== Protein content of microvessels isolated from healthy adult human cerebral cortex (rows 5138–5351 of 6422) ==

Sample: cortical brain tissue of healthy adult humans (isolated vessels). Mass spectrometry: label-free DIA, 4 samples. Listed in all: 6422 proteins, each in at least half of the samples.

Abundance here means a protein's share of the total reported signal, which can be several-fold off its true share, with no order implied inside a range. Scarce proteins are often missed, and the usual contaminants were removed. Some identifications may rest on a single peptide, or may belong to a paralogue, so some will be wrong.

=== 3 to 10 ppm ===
gene name	protein id	name
ABCC1	P33527	Multidrug resistance-associated protein 1
ABHD13	Q7L211	Protein ABHD13
ADNP	Q9H2P0	Activity-dependent neuroprotector homeobox protein
AGAP1	Q9UPQ3	Arf-GAP with GTPase, ANK repeat and PH domain-containing protein 1
AKAP8	O43823	A-kinase anchor protein 8
ALS2	Q96Q42	Alsin
ANAPC1	Q9H1A4	Anaphase-promoting complex subunit 1
ANAPC5	Q9UJX4	Anaphase-promoting complex subunit 5
ARFGAP2	Q8N6H7	ADP-ribosylation factor GTPase-activating protein 2
ARHGAP29	Q52LW3	Rho GTPase-activating protein 29
ART3	Q13508	Ecto-ADP-ribosyltransferase 3
ATP6V1F	Q16864	V-type proton ATPase subunit F
ATP7A	Q04656	Copper-transporting ATPase 1
AXL	P30530	Tyrosine-protein kinase receptor UFO
B3GNT2	Q9NY97	N-acetyllactosaminide beta-1,3-N-acetylglucosaminyltransferase 2
B4GALT7	Q9UBV7	Beta-1,4-galactosyltransferase 7
BAIAP2L1	Q9UHR4	BAR/IMD domain-containing adapter protein 2-like 1
BCAT1	P54687	Branched-chain-amino-acid aminotransferase, cytosolic
BIN3	Q9NQY0	Bridging integrator 3
C1orf43	Q9BWL3	Protein C1orf43
C1QTNF1	Q9BXJ1	Complement C1q tumor necrosis factor-related protein 1
C1QTNF5	Q9BXJ0	Complement C1q tumor necrosis factor-related protein 5
C2orf72	A6NCS6	Uncharacterized protein C2orf72
C5AR1	P21730	C5a anaphylatoxin chemotactic receptor 1
CALB1	P05937	Calbindin
CAMK1	Q14012	Calcium/calmodulin-dependent protein kinase type 1
CASKIN1	Q8WXD9	Caskin-1
CBLB	Q13191	E3 ubiquitin-protein ligase CBL-B
CDC42EP2	O14613	Cdc42 effector protein 2
CEP170	Q5SW79	Centrosomal protein of 170 kDa
CHCHD2P9/CHCHD2	Q5T1J5	Putative coiled-coil-helix-coiled-coil-helix domain-containing protein CHCHD2P9, mitochondrial
CHM	P24386	Rab proteins geranylgeranyltransferase component A 1
CHMP3	Q9Y3E7	Charged multivesicular body protein 3
CHUK	O15111	Inhibitor of nuclear factor kappa-B kinase subunit alpha
CLN5	O75503	Bis(monoacylglycero)phosphate synthase CLN5
CNDP1	Q96KN2	Beta-Ala-His dipeptidase
CNOT11	Q9UKZ1	CCR4-NOT transcription complex subunit 11
COG6	Q9Y2V7	Conserved oligomeric Golgi complex subunit 6
COMMD4	Q9H0A8	COMM domain-containing protein 4
CPS1	P31327	Carbamoyl-phosphate synthase [ammonia], mitochondrial
CSGALNACT2	Q8N6G5	Chondroitin sulfate N-acetylgalactosaminyltransferase 2
DAAM1	Q9Y4D1	Disheveled-associated activator of morphogenesis 1
DBR1	Q9UK59	Lariat debranching enzyme
DCUN1D1	Q96GG9	DCN1-like protein 1
DDB2	Q92466	DNA damage-binding protein 2
DDX50	Q9BQ39	ATP-dependent RNA helicase DDX50
DDX54	Q8TDD1	ATP-dependent RNA helicase DDX54
DDX56	Q9NY93	Probable ATP-dependent RNA helicase DDX56
DHRS11	Q6UWP2	Dehydrogenase/reductase SDR family member 11
DMAC2	Q9NW81	Distal membrane-arm assembly complex protein 2
DOCK4	Q8N1I0	Dedicator of cytokinesis protein 4
DOP1B	Q9Y3R5	Protein DOP1B
EIF2B2	P49770	Translation initiation factor eIF2B subunit beta
ELAC2	Q9BQ52	Zinc phosphodiesterase ELAC protein 2
ELP2	Q6IA86	Elongator complex protein 2
ENY2	Q9NPA8	Transcription and mRNA export factor ENY2
EXD2	Q9NVH0	Exonuclease 3'-5' domain-containing protein 2
EXOSC7	Q15024	Exosome complex component RRP42
EXTL3	O43909	Exostosin-like 3
FGFR1OP2	Q9NVK5	FGFR1 oncogene partner 2
FKRP	Q9H9S5	Ribitol 5-phosphate transferase FKRP
FLVCR2	Q9UPI3	Choline/ethanolamine transporter FLVCR2
FRMD3	A2A2Y4	FERM domain-containing protein 3
GADD45GIP1	Q8TAE8	Large ribosomal subunit protein mL64
GCNT1	Q02742	Beta-1,3-galactosyl-O-glycosyl-glycoprotein beta-1,6-N-acetylglucosaminyltransferase
GFPT1	Q06210	Glutamine--fructose-6-phosphate aminotransferase [isomerizing] 1
GGA1	Q9UJY5	ADP-ribosylation factor-binding protein GGA1
GLUD2	P49448	Glutamate dehydrogenase 2, mitochondrial
GPATCH11	Q8N954	G patch domain-containing protein 11
GRAMD4	Q6IC98	GRAM domain-containing protein 4
GRIA1	P42261	Glutamate receptor 1
GTF2H1	P32780	General transcription factor IIH subunit 1
GTF2H3	Q13889	General transcription factor IIH subunit 3
GXYLT1	Q4G148	Glucoside xylosyltransferase 1
HACL1	Q9UJ83	2-hydroxyacyl-CoA lyase 1
HDAC3	O15379	Histone deacetylase 3
HOMER3	Q9NSC5	Homer protein homolog 3
IGFBP5	P24593	Insulin-like growth factor-binding protein 5
IGHV3-30/IGHV3-30-5	P01768	Immunoglobulin heavy variable 3-30
IGHV3OR16-12	A0A075B7B8	Immunoglobulin heavy variable 3/OR16-12 (non-functional)
IGLV3-10	A0A075B6K4	Immunoglobulin lambda variable 3-10
IP6K1	Q92551	Inositol hexakisphosphate kinase 1
ISCA1	Q9BUE6	Iron-sulfur cluster assembly 1 homolog, mitochondrial
ITGA11	Q9UKX5	Integrin alpha-11
KAT8	Q9H7Z6	Histone acetyltransferase KAT8
KCNJ10	P78508	ATP-sensitive inward rectifier potassium channel 10
KIRREL1	Q96J84	Kin of IRRE-like protein 1
LGALS8	O00214	Galectin-8
LGALS9	O00182	Galectin-9
LGMN	Q99538	Legumain
LIMD1	Q9UGP4	LIM domain-containing protein 1
LIPE	Q05469	Hormone-sensitive lipase
LSM12	Q3MHD2	Protein LSM12
LSM2	Q9Y333	U6 snRNA-associated Sm-like protein LSm2
MAMDC2	Q7Z304	MAM domain-containing protein 2
MANEA	Q5SRI9	Glycoprotein endo-alpha-1,2-mannosidase
MAP6D1	Q9H9H5	MAP6 domain-containing protein 1
MBIP	Q9NS73	MAP3K12-binding inhibitory protein 1
MCRIP1	C9JLW8	Mapk-regulated corepressor-interacting protein 1
MED23	Q9ULK4	Mediator of RNA polymerase II transcription subunit 23
MICALL1	Q8N3F8	MICAL-like protein 1
MINPP1	Q9UNW1	Multiple inositol polyphosphate phosphatase 1
MOV10	Q9HCE1	Helicase MOV-10
MRPS17	Q9Y2R5	Small ribosomal subunit protein uS17m
MRPS30	Q9NP92	Large ribosomal subunit protein mL65
MTHFD2L	Q9H903	Bifunctional methylenetetrahydrofolate dehydrogenase/cyclohydrolase 2, mitochondrial
MTMR10	Q9NXD2	Myotubularin-related protein 10
NCBP3	Q53F19	Nuclear cap-binding protein subunit 3
NDST1	P52848	Bifunctional heparan sulfate N-deacetylase/N-sulfotransferase 1
NFKBIA	P25963	NF-kappa-B inhibitor alpha
NISCH	Q9Y2I1	Nischarin
NOP16	Q9Y3C1	Nucleolar protein 16
NR3C1	P04150	Glucocorticoid receptor
NRIP2	Q9BQI9	Nuclear receptor-interacting protein 2
NUBP1	P53384	Cytosolic Fe-S cluster assembly factor NUBP1
NUDT6	P53370	Nucleoside diphosphate-linked moiety X motif 6
OPLAH	O14841	5-oxoprolinase
OSBPL2	Q9H1P3	Oxysterol-binding protein-related protein 2
PACS2	Q86VP3	Phosphofurin acidic cluster sorting protein 2
PAF1	Q8N7H5	RNA polymerase II-associated factor 1 homolog
PAQR9	Q6ZVX9	Membrane progestin receptor epsilon
PDE5A	O76074	cGMP-specific 3',5'-cyclic phosphodiesterase
PHF20L1	A8MW92	PHD finger protein 20-like protein 1
PHF23	Q9BUL5	PHD finger protein 23
PIK3IP1	Q96FE7	Phosphoinositide-3-kinase-interacting protein 1
PIK3R1	P27986	Phosphatidylinositol 3-kinase regulatory subunit alpha
PKN2	Q16513	Serine/threonine-protein kinase N2
PKP4	Q99569	Plakophilin-4
PLCE1	Q9P212	1-phosphatidylinositol 4,5-bisphosphate phosphodiesterase epsilon-1
PLCG2	P16885	1-phosphatidylinositol 4,5-bisphosphate phosphodiesterase gamma-2
POLB	P06746	DNA polymerase beta
POLR2G	P62487	DNA-directed RNA polymerase II subunit RPB7
POMT1	Q9Y6A1	Protein O-mannosyl-transferase 1
PPAT	Q06203	Amidophosphoribosyltransferase
PPBP	P02775	Platelet basic protein
PPL	O60437	Periplakin
PPP1R18	Q6NYC8	Phostensin
PRKCB	P05771	Protein kinase C beta type
PRMT2	P55345	Protein arginine N-methyltransferase 2
PRMT8	Q9NR22	Protein arginine N-methyltransferase 8
PROC	P04070	Vitamin K-dependent protein C
PRRT3	Q5FWE3	Proline-rich transmembrane protein 3
PSEN2	P49810	Presenilin-2
PTEN	P60484	Phosphatidylinositol 3,4,5-trisphosphate 3-phosphatase and dual-specificity protein phosphatase PTEN
PURG	Q9UJV8	Purine-rich element-binding protein gamma
QRSL1	Q9H0R6	Glutamyl-tRNA(Gln) amidotransferase subunit A, mitochondrial
RAB33A	Q14088	Ras-related protein Rab-33A
RAB37	Q96AX2	Ras-related protein Rab-37
RBM7	Q9Y580	RNA-binding protein 7
RCBTB1	Q8NDN9	RCC1 and BTB domain-containing protein 1
RGMA	Q96B86	Repulsive guidance molecule A
RILPL1	Q5EBL4	RILP-like protein 1
RNASE1	P07998	Ribonuclease pancreatic
RNASET2	O00584	Ribonuclease T2
RNF130	Q86XS8	E3 ubiquitin-protein ligase RNF130
ROBO4	Q8WZ75	Roundabout homolog 4
RTN2	O75298	Reticulon-2
RUNDC3A	Q59EK9	RUN domain-containing protein 3A
SAP30BP	Q9UHR5	SAP30-binding protein
SARM1	Q6SZW1	NAD(+) hydrolase SARM1
SCN1B	Q07699	Sodium channel regulatory subunit beta-1
SDF4	Q9BRK5	45 kDa calcium-binding protein
SEMA4D	Q92854	Semaphorin-4D
SENP1	Q9P0U3	Sentrin-specific protease 1
SERPIND1	P05546	Heparin cofactor 2
SFT2D2	O95562	Vesicle transport protein SFT2B
SFXN2	Q96NB2	Sideroflexin-2
SH3BP5L	Q7L8J4	SH3 domain-binding protein 5-like
SHMT1	P34896	Serine hydroxymethyltransferase, cytosolic
SLC15A2	Q16348	Solute carrier family 15 member 2
SLC22A5	O76082	Organic cation/carnitine transporter 2
SLC6A6	P31641	Sodium- and chloride-dependent taurine transporter
SLC6A9	P48067	Sodium- and chloride-dependent glycine transporter 1
SMARCD3	Q6STE5	SWI/SNF-related matrix-associated actin-dependent regulator of chromatin subfamily D member 3
SMPDL3B	Q92485	Acid sphingomyelinase-like phosphodiesterase 3b
SMS	P52788	Spermine synthase
SPOCK3	Q9BQ16	Testican-3
STARD3NL	O95772	STARD3 N-terminal-like protein
STK3	Q13188	Serine/threonine-protein kinase 3
STRN4	Q9NRL3	Striatin-4
STX17	P56962	Syntaxin-17
SYF2	O95926	Pre-mRNA-splicing factor SYF2
SYT2	Q8N9I0	Synaptotagmin-2
TAF5	Q15542	Transcription initiation factor TFIID subunit 5
TARS3	A2RTX5	Threonine--tRNA ligase 2, cytoplasmic
TEFM	Q96QE5	Transcription elongation factor, mitochondrial
TGFBR3	Q03167	Transforming growth factor beta receptor type 3
TIMP2	P16035	Metalloproteinase inhibitor 2
TMCO3	Q6UWJ1	Transmembrane and coiled-coil domain-containing protein 3
TMEM181	Q9P2C4	Transmembrane protein 181
TMEM185B	Q9H7F4	Transmembrane protein 185B
TMEM208	Q9BTX3	Transmembrane protein 208
TMEM219	Q86XT9	Insulin-like growth factor-binding protein 3 receptor
TMEM62	Q0P6H9	Transmembrane protein 62
TRAPPC13	A5PLN9	Trafficking protein particle complex subunit 13
TRAPPC5	Q8IUR0	Trafficking protein particle complex subunit 5
TSNAX	Q99598	Translin-associated protein X
TTBK1	Q5TCY1	Tau-tubulin kinase 1
TTC5	Q8N0Z6	Tetratricopeptide repeat protein 5
UBE2J2	Q8N2K1	Ubiquitin-conjugating enzyme E2 J2
UBE2Q1	Q7Z7E8	Ubiquitin-conjugating enzyme E2 Q1
UBE2R2	Q712K3	Ubiquitin-conjugating enzyme E2 R2
USP47	Q96K76	Ubiquitin carboxyl-terminal hydrolase 47
USP8	P40818	Ubiquitin carboxyl-terminal hydrolase 8
UTP6	Q9NYH9	U3 small nucleolar RNA-associated protein 6 homolog
VANGL1	Q8TAA9	Vang-like protein 1
VPS37A	Q8NEZ2	Vacuolar protein sorting-associated protein 37A
VWA5A	O00534	von Willebrand factor A domain-containing protein 5A
WASH3P/WASH2P	C4AMC7	Putative WAS protein family homolog 3
WDR24	Q96S15	GATOR2 complex protein WDR24
WDR35	Q9P2L0	WD repeat-containing protein 35
WIPI2	Q9Y4P8	WD repeat domain phosphoinositide-interacting protein 2
ZCRB1	Q8TBF4	Zinc finger CCHC-type and RNA-binding motif-containing protein 1
ZPR1	O75312	Zinc finger protein ZPR1